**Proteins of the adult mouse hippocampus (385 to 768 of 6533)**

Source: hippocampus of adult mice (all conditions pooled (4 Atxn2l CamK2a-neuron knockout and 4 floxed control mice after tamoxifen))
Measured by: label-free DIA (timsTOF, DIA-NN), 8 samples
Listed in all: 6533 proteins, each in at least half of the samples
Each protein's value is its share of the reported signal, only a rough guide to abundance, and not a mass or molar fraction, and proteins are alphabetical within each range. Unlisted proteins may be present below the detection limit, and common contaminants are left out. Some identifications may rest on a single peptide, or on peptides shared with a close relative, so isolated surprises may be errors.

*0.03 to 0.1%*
Gene	Description
AAK1	
AARS1	
ABAT	
ACADL	
ACAT1	
ACLY	
ACP1	
ACTR3	
AFG3L2	
AK1	
AKR1B1	
ALDH1B1	
ALDH1L1	
ALDH2	
ALDH6A1	
AMPH	
ANKS1B	
AP1B1	
AP2A2	
AP3B2	
APOE	
ARHGDIA	
ARL3	
ARL8B	
ASS1	
ATP5F1D	
ATP5PO	
ATP6V1D	
ATP8A1	
AUH	
BAIAP2	
BDH1	
BIN1	
BRK1	
BSN	
C12orf57	
CACNG8	
CADM2	
CADM3	
CADPS	
CAMK1D	
CAP2	
CBR1	
CBX3	
CCT4	
CCT5	
CCT6A	
CCT6B	
CCT7	
CD47	
CD9	
CFL2	
CHCHD4	
CHMP4B	
CHORDC1	
CHTOP	
CLASP2	
COPS2	
COPS3	
CORO1B	
CPE	
CPLX1	
CRIP2	
CRYZL1	
CS	
CSPG5	
CTNNA2	
CTNNB1	
CYRIB	
DBNL	
DCLK2	
DCTN1	
DCTN2	
DDAH1	
DDB1	
DDX1	
DENR	
DIRAS2	
DLG1	
DLG2	
DLG3	
DLGAP1	
DNAJA1	
DNAJA2	
DPP6	
DPYSL3	
DPYSL5	
DUSP3	
DYNC1LI1	
EEF1G	
EFHD2	
EPB41L2	
EPDR1	
ERC2	
ETFA	
ETFB	
FARSA	
FH	
FHL1	
FIS1	
FUS	
G3BP2	
GABARAPL2	
GDAP1L1	
GDI2	
GIT1	
GLO1	
GLTP	
GMFB	
GNAI2	
GPD1	
GPHN	
GRIA1	
GRIN1	
GRIN2B	
GSR	
GSTM3	
H1-0	
HAGH	
HDHD2	
HIBADH	
HMGB1	
HNRNPM	
HNRNPR	
HOMER1	
HPCA	
HPCAL4	
HSPA2	
IDH1	
IDH2	
IMPACT	
IPO5	
ISCU	
ITPA	
KCNAB2	
KHDRBS1	
KIAA0513	KIAA0513
KIF21A	
KRAS	
LAP3	
LGALSL	
LGI1	
LIN7A	
LINGO1	
LMNB1	
MACROH2A1	
MAOB	
MAPK15	
MAPRE2	
MARCKS	
MATR3	
MICAL3	
MPC2	
MPI	
MRPL16	
MTCH2	
MYO5A	
NAP1L1	
NCALD	
NCAN	
NCL	
NCS1	
NDRG1	
NDRG4	
NDUFA10	
NDUFA13	
NDUFA6	
NDUFB9	
NECAP1	
NEFH	
NFASC	
NIPSNAP1	
NNT	
NPEPPS	
NPTN	
NPTX1	
NRCAM	
NRXN3	
NTRK2	
OGDH	
OGDHL	
OLA1	
OLFM1	
OMG	
OPA1	
OXR1	
P4HB	
PA2G4	
PACS1	
PAFAH1B2	
PAK1	
PARK7	
PCBP2	
PCDH1	
PCMT1	
PDAP1	
PDHX	
PEA15	
PFKL	
PFKP	
PGM1	
PGRMC1	
PHB2	
PI4KA	
PICALM	
PIP4K2B	
PIP4K2C	
PIP5K1C	
PITPNA	
PLAA	
PLEC	
PLS3	
PPA1	
PPIB	
PPID	
PPM1H	
PPME1	
PPP1CA	
PPP1CB	
PPP1R7	
PPP1R9B	
PRKCB	
PSAP	
PSMA4	
PSMA5	
PSMA6	
PSMA7	
PSMB2	
PSMB6	
PSMC2	
PSMC5	
PSMD1	
PSMD6	
PTK2B	
PTPA	
PTPN11	
PTPRZ1	
PVALB	
PYCR3	
RAB18	
RAB1A	
RAB35	
RAB6A	
RAB6B	
RABEP1	
RACK1	
RASAL1	
REEP1	
RGS7	
RHOG	
ROCK2	
RPL10A	
RPL11	
RPL12	
RPL13	
RPL15	
RPL18	
RPL18A	
RPL21	
RPL22	
RPL27	
RPL27A	
RPL3	
RPL30	
RPL31	
RPL5	
RPL6	
RPL7	
RPN1	
RPS11	
RPS15A	
RPS16	
RPS18	
RPS19	
RPS20	
RPS27	
RPS29	
RPS7	
RPS9	
RTCB	
S100B	
SEPTIN2	
SEPTIN5	
SEPTIN8	
SEPTIN9	
SFXN3	
SH3GLB2	
SIRT2	
SLC25A4	
SLC6A17	
SNCA	
SND1	
SNRPD3	
SRCIN1	
SRSF1	
SRSF3	
SRSF5	
STOML2	
STRAP	
STX12	
SUGT1	
TALDO1	
THEM4	
TIMM13	
TKT	
TOM1L2	
TOMM70	
TPT1	
TUBB6	
TXNL1	
UBE2N	
UBE2V2	
UGP2	
UQCRQ	
USP14	
VAMP2	
VAPB	
VARS1	
VCAN	
VCL	
VIM	
VPS29	
VPS35	
WARS1	
WASF1	
WBP2	
WDR7	
YARS1	

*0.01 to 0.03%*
ACTR3B
ARPC1A
C2CD2L
CENPV
COPS5
CSNK2B
DDX39B
DDX3X
EIF4H
ELAVL1
ENSA
EPS15L1
FLOT1
GAD1
GNAZ
GNG12
HGS
HSPH1
IQSEC1
KHDRBS3
LETM1
LMNA
MAPK10
MYH9
MYO18A
NAA50
NPM1
PHPT1
PPP2R5D
PRKAR2B
PSMB1
PSMB7
PSMC6
RAB5A
RAP1A
RASAL3
REEP5
RNF214
RPL35A
RPL8
RPS25
RPS27A
RTN1
RUFY3
SFPQ
SH3BGRL3
SLC7A14
SNU13
SOD1
STK39
TCP1
TIMM10
TLN2
TST
UBE2M
USP38